Scn1b (Sodium channel regulatory subunit beta-1) in Rattus norvegicus

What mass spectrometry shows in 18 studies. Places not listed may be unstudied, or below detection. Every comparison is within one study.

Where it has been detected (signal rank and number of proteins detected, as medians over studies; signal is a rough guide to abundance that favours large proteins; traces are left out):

- cerebellum molecular layer [#610 of 5100 (1 study)]
- cerebellar white matter [#1300 of 4900 (1 study)]
- frontal cortex [#1500 of 4800 (1 study)]
- medial prefrontal cortex [#1600 of 4500 (1 study)]
- hippocampus [#1900 of 4800 (5 studies, 1100 to 2600)]
- cerebral cortex [#2100 of 3900 (1 study)]
- brain [#2000 of 3300 (3 studies, 1400 to 2300)]
- neocortex [#2100 of 3300 (1 study)]
- nucleus accumbens [#2800 of 5900 (2 studies, 2200 to 3500)]
- spinal cord [#3300 of 5500 (4 studies, 1600 to 4900)]

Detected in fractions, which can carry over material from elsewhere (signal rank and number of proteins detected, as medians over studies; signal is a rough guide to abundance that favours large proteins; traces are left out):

- cortical neurons, cell surface [#180 of 830 (1 study)]